## Gbf1 Golgi brefeldin A resistant guanine nucleotide exchange factor 1 in Rattus norvegicus

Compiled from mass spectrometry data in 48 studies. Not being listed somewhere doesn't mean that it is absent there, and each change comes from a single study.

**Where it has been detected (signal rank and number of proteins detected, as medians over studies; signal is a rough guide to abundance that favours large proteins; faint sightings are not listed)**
spermatids; #240 of 4200 (1 study)
spermatocytes; #270 of 4300 (1 study)
neurointermediate lobe of pituitary; #520 of 7400 (2 studies, 480 to 570)
prostate; #390 of 3900 (1 study)
astrocytes; #480 of 3700 (1 study)
Sertoli cells; #630 of 4400 (1 study)
RCS cells; #740 of 3400 (1 study)
cardiac fibroblasts; #780 of 2800 (1 study)
primitive heart tube; #1300 of 7100 (1 study)
INS-1E cells; #1200 of 6300 (2 studies, 940 to 1500)
R28 cells; #1000 of 4200 (1 study)
heart primordium; #1400 of 7200 (1 study)
INS-1 cells; #1400 of 5000 (1 study)
oligodendrocyte precursor cells; #1100 of 3400 (1 study)
submandibular gland; #1400 of 4700 (1 study)
cortical neurons; #1500 of 4700 (1 study)
cardiomyocyte-neuron co-culture; #1200 of 2500 (1 study)
skeletal muscle; #1400 of 3400 (1 study)
testis; #1700 of 4400 (2 studies, 1400 to 2000)
PC12 cells; #1600 of 3700 (2 studies, 1200 to 2000)
spinal cord; #2200 of 6700 (2 studies, 1700 to 2600)
left atrium; #2100 of 5600 (1 study)
right atrium; #2200 of 5700 (1 study)
cultured neuronal cells; #2300 of 6300 (1 study)
frontal cortex; #2400 of 6700 (1 study)
NR8383 cells; #2400 of 6000 (1 study)
cardiomyocytes; #2000 of 4000 (3 studies, 1000 to 2500)
lung; #3000 of 7600 (2 studies, 2800 to 3100)
left ventricle; #2500 of 5400 (1 study)
liver; #2100 of 3700 (7 studies, 500 to 2500)
hippocampus; #3300 of 8500 (2 studies, 3200 to 3300)
kidney; #3100 of 7300 (3 studies, 2600 to 3100)
bone marrow mesenchymal stromal cells; #3100 of 7300 (1 study)
right ventricle; #2700 of 5300 (1 study)
brain; #2900 of 6100 (2 studies, 1700 to 4000)
thymus; #2400 of 3800 (1 study)
heart; #3100 of 6500 (2 studies, 2000 to 4200)
kidney tubules; #3200 of 5900 (1 study)
glomerulus; #3600 of 6200 (1 study)

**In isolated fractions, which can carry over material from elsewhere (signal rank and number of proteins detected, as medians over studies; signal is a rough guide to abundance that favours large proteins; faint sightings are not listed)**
liver, microsomes; #450 of 5400 (1 study)
INS-1E cells, cytoplasm; #810 of 6800 (1 study)
L6 myoblasts, membranes; #790 of 6200 (1 study)
INS-1E cells, membranes; #1700 of 9300 (1 study)

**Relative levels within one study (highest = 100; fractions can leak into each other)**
testis 100, skeletal muscle 84, lung 35, kidney 31
fractions of INS-1E cells: cytoplasm 100, whole 36, membranes 28, nucleus 6

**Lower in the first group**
angiotumoroid (tumor cells plus microvascular fragments) vs microvascular fragment spheroid, in angiotumoroids of primary rat breast tumor cells co-cultured with adipose-derived microvascular fragments in low-attachment culture vs spheroids of rat adipose-derived microvascular fragments grown in low-attachment culture: 1.5x (n=4)
3 days of differentiation vs undifferentiated myoblasts, in membrane-enriched fraction of rat L6 myoblast cell line differentiated into myotubes: 1.3x (n=3)
7-day myotubes vs undifferentiated myoblasts, in membrane-enriched fraction of rat L6 myoblast cell line differentiated into myotubes: 1.6x (n=3)

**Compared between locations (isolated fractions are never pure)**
cytoplasm vs total lysate, in Rattus norvegicus INS-1E cells: 2.1x higher (n=3)
membrane fraction vs total lysate, in Rattus norvegicus INS-1E cells: 1.6x lower (n=3)
nucleus vs total lysate, in Rattus norvegicus INS-1E cells: 6.5x lower (n=3)
right atrium vs right ventricle, in heart tissue of rats: 1.6x higher (n=3)
leg muscle vs kidney, in Rattus norvegicus: 2.9x higher (n=4)
testis vs kidney, in Rattus norvegicus: 3.3x higher (n=4)

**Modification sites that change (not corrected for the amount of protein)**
S1291 phosphorylation (A0A0G2K3N1): DNP vs untreated, in differentiated rat L6 myotubes: 2.1x lower (n=4)
S1291 phosphorylation (A0A0G2K3N1): aripiprazole vs untreated, in differentiated rat L6 myotubes: 2.1x lower (n=4)
S1304 phosphorylation (A0A0G2K3N1): DNP vs untreated, in differentiated rat L6 myotubes: 3.3x lower (n=4)
S1304 phosphorylation (A0A0G2K3N1): aripiprazole vs untreated, in differentiated rat L6 myotubes: 2.9x lower (n=4)
S1461 phosphorylation (A0A0G2K3N1): hyperosmotic stress vs untreated, in differentiated rat L6 myotubes: 2.9x higher (n=3)
S1775 phosphorylation (A0A0G2K3N1): hyperosmotic stress vs untreated, in differentiated rat L6 myotubes: 2.1x higher (n=3)
S307 phosphorylation (A0A0G2K3N1): hyperosmotic stress vs untreated, in differentiated rat L6 myotubes: 1.9x higher (n=3)